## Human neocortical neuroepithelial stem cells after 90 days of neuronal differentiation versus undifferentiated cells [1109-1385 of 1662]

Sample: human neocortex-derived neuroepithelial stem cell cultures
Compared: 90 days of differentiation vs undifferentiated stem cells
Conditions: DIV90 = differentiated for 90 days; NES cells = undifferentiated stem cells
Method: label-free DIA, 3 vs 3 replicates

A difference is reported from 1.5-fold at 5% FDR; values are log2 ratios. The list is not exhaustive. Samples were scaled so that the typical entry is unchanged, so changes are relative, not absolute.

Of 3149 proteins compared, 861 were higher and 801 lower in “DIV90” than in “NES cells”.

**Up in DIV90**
Apoptosis-inducing factor 1, mitochondrial (AIFM1) — +1.2, 3/3 agree
Coiled-coil domain-containing protein 93 (CCDC93) — +1.2, 3/3 agree
Attractin (ATRN) — +1.2, 3/3 agree
Protein kinase C alpha type (PRKCA) — +1.2, 3/3 agree
FERM domain-containing protein 5 (FRMD5) — +1.2, 3/3 agree
CAP-Gly domain-containing linker protein 2 (CLIP2) — +1.2, 3/3 agree
Retrotransposon Gag-like protein 8C (RTL8C) — +1.2, 3/3 agree
Ubiquitin carboxyl-terminal hydrolase isozyme L1 (UCHL1) — +1.2, 3/3 agree
LanC-like protein 2 (LANCL2) — +1.2, 3/3 agree
Maleylacetoacetate isomerase (GSTZ1) — +1.2, 3/3 agree
Ral GTPase-activating protein subunit beta (RALGAPB) — +1.2, 3/3 agree
Phosphatidylinositol 4-kinase type 2-alpha (PI4K2A) — +1.2, 3/3 agree
Integrin beta-4 (ITGB4) — +1.2, 3/3 agree
Peroxiredoxin-6 (PRDX6) — +1.2, 3/3 agree
Tyrosine-protein phosphatase non-receptor type 11 (PTPN11) — +1.2, 3/3 agree
Superoxide dismutase [Cu-Zn] (SOD1) — +1.2, 3/3 agree
Corrinoid adenosyltransferase MMAB (MMAB) — +1.1, 2/2 agree
Neurochondrin (NCDN) — +1.1, 3/3 agree
GRB2-associated-binding protein 1 (GAB1) — +1.1, 3/3 agree
Splicing regulator ARVCF (ARVCF) — +1.1, 3/3 agree
Large ribosomal subunit protein uL29m (MRPL47) — +1.1, 3/3 agree
ATP synthase F(1) complex subunit beta, mitochondrial (ATP5F1B) — +1.1, 3/3 agree
ATP synthase F(0) complex subunit k, mitochondrial (ATP5MK) — +1.1, 3/3 agree
Tubulin beta-8 chain (TUBB8) — +1.1, 3/3 agree
Adrenodoxin, mitochondrial (FDX1) — +1.1, 3/3 agree
Ubiquitin-fold modifier-conjugating enzyme 1 (UFC1) — +1.1, 3/3 agree
Serine racemase (SRR) — +1.1, 3/3 agree
Aspartate aminotransferase, mitochondrial (GOT2) — +1.1, 3/3 agree
Golgi membrane protein 1 (GOLM1) — +1.1, 3/3 agree
Coronin-2B (CORO2B) — +1.1, 3/3 agree
3-ketoacyl-CoA thiolase, mitochondrial (ACAA2) — +1.1, 3/3 agree
Cytochrome c oxidase subunit 2 (MT-CO2) — +1.1, 3/3 agree
Formin-binding protein 1 (FNBP1) — +1.1, 3/3 agree
Fibronectin type-III domain-containing protein 3A (FNDC3A) — +1.1, 3/3 agree
Polypyrimidine tract-binding protein 2 (PTBP2) — +1.1, 3/3 agree
Alpha-synuclein (SNCA) — +1.1, 3/3 agree
Mitofusin-1 (MFN1) — +1.1, 3/3 agree
ATPase GET3 (GET3) — +1.1, 3/3 agree
RNA polymerase II-associated protein 3 (RPAP3) — +1.1, 3/3 agree
Protein RER1 (RER1) — +1.1, 3/3 agree
tRNA methyltransferase 10 homolog C (TRMT10C) — +1.1, 3/3 agree
Dynactin subunit 4 (DCTN4) — +1.1, 3/3 agree
Alanine--tRNA ligase, mitochondrial (AARS2) — +1.1, 3/3 agree
Cullin-5 (CUL5) — +1.1, 3/3 agree
Dihydropyrimidinase-related protein 3 (DPYSL3) — +1.1, 3/3 agree
Vacuolar protein sorting-associated protein 33A (VPS33A) — +1.1, 3/3 agree
Aflatoxin B1 aldehyde reductase member 2 (AKR7A2) — +1.1, 3/3 agree
Serine incorporator 1 (SERINC1) — +1.1, 3/3 agree
Tyrosine-protein phosphatase non-receptor type 23 (PTPN23) — +1.1, 3/3 agree
Guanine nucleotide-binding protein subunit alpha-14 (GNA14) — +1.1, 3/3 agree
Pantothenate kinase 3 (PANK3) — +1.1, 3/3 agree
Thymocyte nuclear protein 1 (THYN1) — +1.1, 3/3 agree
GDH/6PGL endoplasmic bifunctional protein (H6PD) — +1.1, 3/3 agree
Serine/threonine-protein phosphatase 2B catalytic subunit gamma isoform (PPP3CC) — +1.1, 3/3 agree
Acylglycerol kinase, mitochondrial (AGK) — +1.1, 3/3 agree
PRA1 family protein 3 (ARL6IP5) — +1.1, 3/3 agree
COP9 signalosome complex subunit 2 (COPS2) — +1.1, 3/3 agree
Cytochrome c1, heme protein, mitochondrial (CYC1) — +1.1, 3/3 agree
IQ motif and SEC7 domain-containing protein 1 (IQSEC1) — +1.1, 3/3 agree
Mitochondrial potassium channel (CCDC51) — +1.1, 3/3 agree
Aspartyl aminopeptidase (DNPEP) — +1.1, 3/3 agree
Small ribosomal subunit protein mS35 (MRPS35) — +1.1, 3/3 agree
Creatine kinase B-type (CKB) — +1.1, 3/3 agree
Serine/threonine-protein kinase WNK1 (WNK1) — +1.1, 3/3 agree
Ras-related protein Rab-6A (RAB6A) — +1.1, 3/3 agree
Methyltransferase HEMK2 (HEMK2) — +1.1, 3/3 agree
Protein MTSS 2 (MTSS2) — +1.1, 3/3 agree
Surfeit locus protein 4 (SURF4) — +1.1, 3/3 agree
ATP synthase peripheral stalk subunit OSCP, mitochondrial (ATP5PO) — +1.1, 3/3 agree
Ras-related protein Rab-12 (RAB12) — +1.1, 3/3 agree
Translational activator of cytochrome c oxidase 1 (TACO1) — +1.1, 3/3 agree
60S ribosomal export protein NMD3 (NMD3) — +1.1, 3/3 agree
Armadillo repeat-containing protein 1 (ARMC1) — +1.1, 3/3 agree
EF-hand domain-containing protein D2 (EFHD2) — +1.1, 3/3 agree
Small ribosomal subunit protein uS2m (MRPS2) — +1.1, 3/3 agree
3-ketoacyl-CoA thiolase, peroxisomal (ACAA1) — +1.1, 3/3 agree
Metaxin-1 (MTX1) — +1.1, 3/3 agree
Phosphofurin acidic cluster sorting protein 2 (PACS2) — +1.1, 3/3 agree
Latexin (LXN) — +1.0, 3/3 agree
Basigin (BSG) — +1.0, 3/3 agree
ATP-dependent 6-phosphofructokinase, muscle type (PFKM) — +1.0, 3/3 agree
Serine/threonine-protein kinase mTOR (MTOR) — +1.0, 3/3 agree
Transforming protein RhoA (RHOA) — +1.0, 3/3 agree
Chronophin (PDXP) — +1.0, 3/3 agree
Dihydropyrimidinase-related protein 4 (DPYSL4) — +1.0, 3/3 agree
Gasdermin-E (GSDME) — +1.0, 3/3 agree
Large ribosomal subunit protein uL22m (MRPL22) — +1.0, 3/3 agree
Neuroplastin (NPTN) — +1.0, 3/3 agree
Protein SCO2 homolog, mitochondrial (SCO2) — +1.0, 3/3 agree
Sideroflexin-3 (SFXN3) — +1.0, 3/3 agree
Ubiquinone biosynthesis protein COQ9, mitochondrial (COQ9) — +1.0, 3/3 agree
RING-box protein 2 (RNF7) — +1.0, 3/3 agree
Spartin (SPART) — +1.0, 3/3 agree
E3 ubiquitin-protein ligase RNF31 (RNF31) — +1.0, 3/3 agree
Lipopolysaccharide-responsive and beige-like anchor protein (LRBA) — +1.0, 3/3 agree
Glutathione peroxidase 1 (GPX1) — +1.0, 3/3 agree
CD59 glycoprotein (CD59) — +1.0, 3/3 agree
Eukaryotic initiation factor 4A-II (EIF4A2) — +1.0, 3/3 agree
Mitochondrial dicarboxylate carrier (SLC25A10) — +1.0, 3/3 agree
Cytochrome c oxidase subunit 4 isoform 1, mitochondrial (COX4I1) — +1.0, 3/3 agree
Peptidyl-prolyl cis-trans isomerase-like 3 (PPIL3) — +1.0, 3/3 agree
TP53-binding protein 1 (TP53BP1) — +1.0, 3/3 agree
ATP-dependent RNA helicase DHX30 (DHX30) — +1.0, 3/3 agree
RuvB-like 2 (RUVBL2) — +1.0, 3/3 agree
Pyruvate dehydrogenase E1 component subunit alpha, somatic form, mitochondrial (PDHA1) — +1.0, 3/3 agree
Na(+)/H(+) exchange regulatory cofactor NHE-RF1 (NHERF1) — +1.0, 3/3 agree
Probable C-mannosyltransferase DPY19L4 (DPY19L4) — +1.0, 3/3 agree
Leucine zipper transcription factor-like protein 1 (LZTFL1) — +1.0, 3/3 agree
Phospholipid phosphatase 3 (PLPP3) — +1.0, 3/3 agree
Gamma-aminobutyric acid receptor-associated protein-like 2 (GABARAPL2) — +1.0, 3/3 agree
Cytochrome b-245 chaperone 1 (CYBC1) — +1.0, 3/3 agree
Guanine nucleotide-binding protein G(olf) subunit alpha (GNAL) — +1.0, 3/3 agree
Tubulin gamma-1 chain (TUBG1) — +1.0, 3/3 agree
1-acyl-sn-glycerol-3-phosphate acyltransferase gamma (AGPAT3) — +1.0, 3/3 agree
ATP synthase F(1) complex subunit delta, mitochondrial (ATP5F1D) — +1.0, 3/3 agree
Heterochromatin protein 1-binding protein 3 (HP1BP3) — +1.0, 3/3 agree
Procollagen galactosyltransferase 2 (COLGALT2) — +1.0, 3/3 agree
Glutamine amidotransferase-like class 1 domain-containing protein 1 (GATD1) — +1.0, 3/3 agree
Protein disulfide isomerase CRELD2 (CRELD2) — +1.0, 3/3 agree
D-3-phosphoglycerate dehydrogenase (PHGDH) — +1.0, 3/3 agree
N(G),N(G)-dimethylarginine dimethylaminohydrolase 1 (DDAH1) — +1.0, 3/3 agree
Non-selective voltage-gated ion channel VDAC3 (VDAC3) — +1.0, 3/3 agree
Stonin-1 (STON1) — +1.0, 3/3 agree
Myogenesis-regulating glycosidase (MYORG) — +1.0, 3/3 agree
Zinc finger protein 512 (ZNF512) — +1.0, 3/3 agree
Annexin A4 (ANXA4) — +1.0, 3/3 agree
Exportin-T (XPOT) — +1.0, 3/3 agree
Outer mitochondrial transmembrane helix translocase (ATAD1) — +1.0, 3/3 agree
Protein lin-7 homolog C (LIN7C) — +1.0, 3/3 agree
WD repeat-containing protein 48 (WDR48) — +0.9, 3/3 agree
Mitochondrial import receptor subunit TOM34 (TOMM34) — +0.9, 3/3 agree
Protein NipSnap homolog 1 (NIPSNAP1) — +0.9, 3/3 agree
SH3 and PX domain-containing protein 2B (SH3PXD2B) — +0.9, 3/3 agree
AP-2 complex subunit mu (AP2M1) — +0.9, 3/3 agree
Medium-chain specific acyl-CoA dehydrogenase, mitochondrial (ACADM) — +0.9, 3/3 agree
Phosphatidylinositol 4-phosphate 5-kinase type-1 gamma (PIP5K1C) — +0.9, 3/3 agree
GATOR2 complex protein MIOS (MIOS) — +0.9, 3/3 agree
Phosphoglycerate kinase 2 (PGK2) — +0.9, 3/3 agree
Acyl-CoA-binding protein (DBI) — +0.9, 3/3 agree

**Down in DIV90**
Glutamine--fructose-6-phosphate aminotransferase [isomerizing] 1 (GFPT1) — -0.9, 3/3 agree
Transportin-3 (TNPO3) — -0.9, 3/3 agree
Sorting nexin-12 (SNX12) — -0.9, 3/3 agree
Synapse-associated protein 1 (SYAP1) — -0.9, 3/3 agree
Large ribosomal subunit protein eL19 (RPL19) — -0.9, 3/3 agree
Eukaryotic translation initiation factor 3 subunit I (EIF3I) — -0.9, 3/3 agree
U1 small nuclear ribonucleoprotein A (SNRPA) — -0.9, 3/3 agree
Alkyldihydroxyacetonephosphate synthase, peroxisomal (AGPS) — -0.9, 3/3 agree
Thioredoxin domain-containing protein 17 (TXNDC17) — -0.9, 3/3 agree
RNA-binding protein FXR2 (FXR2) — -0.9, 3/3 agree
E3 ubiquitin-protein ligase RBX1 (RBX1) — -0.9, 3/3 agree
Mth938 domain-containing protein (AAMDC) — -0.9, 3/3 agree
Large ribosomal subunit protein eL33 (RPL35A) — -0.9, 3/3 agree
Small ribosomal subunit protein eS4, X isoform (RPS4X) — -0.9, 3/3 agree
Sodium/potassium-transporting ATPase subunit alpha-1 (ATP1A1) — -0.9, 3/3 agree
GMP synthase [glutamine-hydrolyzing] (GMPS) — -0.9, 3/3 agree
Proteasome activator complex subunit 1 (PSME1) — -0.9, 3/3 agree
Transmembrane protein 214 (TMEM214) — -0.9, 3/3 agree
Small ribosomal subunit protein eS4, Y isoform 2 (RPS4Y2) — -0.9, 3/3 agree
ATP-binding cassette sub-family F member 2 (ABCF2) — -0.9, 3/3 agree
Ubiquitin carboxyl-terminal hydrolase isozyme L5 (UCHL5) — -0.9, 3/3 agree
Eukaryotic translation initiation factor 3 subunit J (EIF3J) — -0.9, 3/3 agree
THUMP domain-containing protein 1 (THUMPD1) — -0.9, 3/3 agree
Ubiquitin-protein ligase E3A (UBE3A) — -0.9, 3/3 agree
Actin-related protein 2 (ACTR2) — -0.9, 3/3 agree
Eukaryotic translation initiation factor 4 gamma 2 (EIF4G2) — -0.9, 3/3 agree
T-complex protein 1 subunit theta (CCT8) — -0.9, 3/3 agree
U4/U6 small nuclear ribonucleoprotein Prp3 (PRPF3) — -0.9, 3/3 agree
SWI/SNF-related matrix-associated actin-dependent regulator of chromatin subfamily A member 4 (SMARCA4) — -0.9, 3/3 agree
tRNA (guanine(6)-N(2))-methyltransferase THUMP3 (THUMPD3) — -0.9, 3/3 agree
Rho GTPase-activating protein 29 (ARHGAP29) — -0.9, 3/3 agree
Dolichyl-diphosphooligosaccharide--protein glycosyltransferase subunit 1 (RPN1) — -0.9, 3/3 agree
Catenin delta-1 (CTNND1) — -0.9, 3/3 agree
Transitional endoplasmic reticulum ATPase (VCP) — -0.9, 3/3 agree
Nardilysin (NRDC) — -0.9, 3/3 agree
F-actin-capping protein subunit alpha-1 (CAPZA1) — -0.9, 3/3 agree
Multifunctional protein CAD (CAD) — -0.9, 3/3 agree
Apoptosis inhibitor 5 (API5) — -0.9, 3/3 agree
PHD finger protein 6 (PHF6) — -0.9, 3/3 agree
Large ribosomal subunit protein eL8 (RPL7A) — -0.9, 3/3 agree
Large neutral amino acids transporter small subunit 1 (SLC7A5) — -0.9, 3/3 agree
FACT complex subunit SSRP1 (SSRP1) — -0.9, 3/3 agree
Flotillin-1 (FLOT1) — -0.9, 3/3 agree
PDZ and LIM domain protein 5 (PDLIM5) — -0.9, 3/3 agree
Scaffold protein ILK (ILK) — -0.9, 3/3 agree
Heat shock protein HSP 90-beta (HSP90AB1) — -0.9, 3/3 agree
Splicing factor 45 (RBM17) — -0.8, 3/3 agree
Translocon-associated protein subunit delta (SSR4) — -0.8, 3/3 agree
Glycine--tRNA ligase (GARS1) — -0.8, 3/3 agree
Spatacsin (SPG11) — -0.8, 3/3 agree
Serine/arginine repetitive matrix protein 1 (SRRM1) — -0.8, 3/3 agree
HEAT repeat-containing protein 1 (HEATR1) — -0.8, 3/3 agree
Nucleoprotein TPR (TPR) — -0.8, 3/3 agree
Large ribosomal subunit protein uL13 (RPL13A) — -0.8, 3/3 agree
Zinc phosphodiesterase ELAC protein 2 (ELAC2) — -0.8, 3/3 agree
Nucleolar protein 11 (NOL11) — -0.8, 3/3 agree
Elongation factor 1-gamma (EEF1G) — -0.8, 3/3 agree
Rho GTPase-activating protein 18 (ARHGAP18) — -0.8, 3/3 agree
Uncharacterized protein FLJ45252 (Q6ZSR9) — -0.8, 3/3 agree
DNA repair protein XRCC4 (XRCC4) — -0.8, 3/3 agree
Emerin (EMD) — -0.8, 3/3 agree
Protein transport protein Sec61 subunit alpha isoform 2 (SEC61A2) — -0.8, 3/3 agree
Heterogeneous nuclear ribonucleoprotein U (HNRNPU) — -0.8, 3/3 agree
Translation initiation factor eIF2B subunit gamma (EIF2B3) — -0.8, 3/3 agree
Leucine-rich repeat-containing protein 59 (LRRC59) — -0.8, 3/3 agree
Cleavage stimulation factor subunit 2 (CSTF2) — -0.8, 3/3 agree
Eukaryotic translation initiation factor 3 subunit G (EIF3G) — -0.8, 3/3 agree
DnaJ homolog subfamily C member 8 (DNAJC8) — -0.8, 3/3 agree
ATP-dependent RNA helicase DDX18 (DDX18) — -0.8, 3/3 agree
Lariat debranching enzyme (DBR1) — -0.8, 3/3 agree
Signal recognition particle 14 kDa protein (SRP14) — -0.8, 3/3 agree
Cell division cycle protein 16 homolog (CDC16) — -0.8, 3/3 agree
Eukaryotic translation initiation factor 3 subunit K (EIF3K) — -0.8, 3/3 agree
Serine/arginine-rich splicing factor 8 (SRSF8) — -0.8, 3/3 agree
Carboxypeptidase D (CPD) — -0.8, 3/3 agree
T-complex protein 1 subunit zeta (CCT6A) — -0.8, 3/3 agree
DNA mismatch repair protein Msh6 (MSH6) — -0.8, 3/3 agree
Acetyl-coenzyme A transporter 1 (SLC33A1) — -0.8, 3/3 agree
Small ribosomal subunit protein uS5 (RPS2) — -0.8, 3/3 agree
KN motif and ankyrin repeat domain-containing protein 2 (KANK2) — -0.8, 3/3 agree
Eukaryotic translation initiation factor 4 gamma 1 (EIF4G1) — -0.8, 3/3 agree
Bifunctional 3'-phosphoadenosine 5'-phosphosulfate synthase 1 (PAPSS1) — -0.8, 3/3 agree
14-3-3 protein theta (YWHAQ) — -0.8, 3/3 agree
La-related protein 1 (LARP1) — -0.8, 3/3 agree
Large ribosomal subunit protein eL22 (RPL22) — -0.8, 3/3 agree
Raftlin (RFTN1) — -0.8, 3/3 agree
Peroxiredoxin-4 (PRDX4) — -0.8, 3/3 agree
Protein mono-ADP-ribosyltransferase PARP4 (PARP4) — -0.8, 3/3 agree
Cytotoxic granule associated RNA binding protein TIA1 (TIA1) — -0.8, 3/3 agree
WW domain-binding protein 11 (WBP11) — -0.8, 3/3 agree
Exosome complex component RRP41 (EXOSC4) — -0.8, 3/3 agree
ATP-dependent RNA helicase DDX3X (DDX3X) — -0.8, 3/3 agree
Eukaryotic translation initiation factor 3 subunit E (EIF3E) — -0.8, 3/3 agree
AMP deaminase 2 (AMPD2) — -0.8, 3/3 agree
Rap1 GTPase-GDP dissociation stimulator 1 (RAP1GDS1) — -0.8, 3/3 agree
RNA-binding protein 4 (RBM4) — -0.8, 3/3 agree
Cleavage and polyadenylation specificity factor subunit 2 (CPSF2) — -0.8, 3/3 agree
Glyceraldehyde-3-phosphate dehydrogenase (GAPDH) — -0.8, 3/3 agree
Large ribosomal subunit protein uL30 (RPL7) — -0.8, 3/3 agree
Large ribosomal subunit protein uL2 (RPL8) — -0.8, 3/3 agree
Eukaryotic translation initiation factor 3 subunit F (EIF3F) — -0.8, 3/3 agree
Large ribosomal subunit protein eL27 (RPL27) — -0.8, 3/3 agree
Nucleolar and coiled-body phosphoprotein 1 (NOLC1) — -0.8, 3/3 agree
ATP-binding cassette sub-family E member 1 (ABCE1) — -0.8, 3/3 agree
Transcription elongation factor SPT6 (SUPT6H) — -0.8, 3/3 agree
Twinfilin-2 (TWF2) — -0.8, 3/3 agree
Heat shock protein 75 kDa, mitochondrial (TRAP1) — -0.8, 3/3 agree
Cytochrome c (CYCS) — -0.8, 3/3 agree
Bisphosphoglycerate mutase (BPGM) — -0.8, 3/3 agree
Signal recognition particle receptor subunit beta (SRPRB) — -0.8, 3/3 agree
Focadhesin (FOCAD) — -0.8, 3/3 agree
Eukaryotic translation initiation factor 3 subunit C (EIF3C) — -0.8, 3/3 agree
Alpha-soluble NSF attachment protein (NAPA) — -0.8, 3/3 agree
Eukaryotic translation initiation factor 5B (EIF5B) — -0.8, 3/3 agree
Small ribosomal subunit protein uS13 (RPS18) — -0.8, 3/3 agree
Probable ATP-dependent RNA helicase DDX5 (DDX5) — -0.8, 3/3 agree
Catenin alpha-1 (CTNNA1) — -0.8, 3/3 agree
Activating signal cointegrator 1 complex subunit 1 (ASCC1) — -0.8, 3/3 agree
Small COPII coat GTPase SAR1A (SAR1A) — -0.8, 3/3 agree
DNA repair nuclease/redox regulator APEX1 (APEX1) — -0.8, 3/3 agree
Beta-actin-like protein 2 (ACTBL2) — -0.8, 3/3 agree
GTP-binding nuclear protein Ran (RAN) — -0.8, 3/3 agree
Phosphoglycerate kinase 1 (PGK1) — -0.8, 3/3 agree
Adapter molecule crk (CRK) — -0.8, 3/3 agree
Trifunctional purine biosynthetic protein adenosine-3 (GART) — -0.8, 3/3 agree
Actin-like protein 6A (ACTL6A) — -0.7, 3/3 agree
Selenide, water dikinase 1 (SEPHS1) — -0.7, 3/3 agree
RNA-binding protein 10 (RBM10) — -0.7, 3/3 agree
Coatomer subunit alpha (COPA) — -0.7, 3/3 agree
Splicing factor 3B subunit 3 (SF3B3) — -0.7, 3/3 agree
SWI/SNF-related matrix-associated actin-dependent regulator of chromatin subfamily A member 5 (SMARCA5) — -0.7, 3/3 agree
Metastasis-associated protein MTA2 (MTA2) — -0.7, 3/3 agree
Pre-mRNA-splicing factor RBM22 (RBM22) — -0.7, 3/3 agree
Phospholipid scramblase 3 (PLSCR3) — -0.7, 3/3 agree
Stress-induced-phosphoprotein 1 (STIP1) — -0.7, 3/3 agree
Obg-like ATPase 1 (OLA1) — -0.7, 3/3 agree
Cleavage and polyadenylation specificity factor subunit 3 (CPSF3) — -0.7, 3/3 agree
PCI domain-containing protein 2 (PCID2) — -0.7, 3/3 agree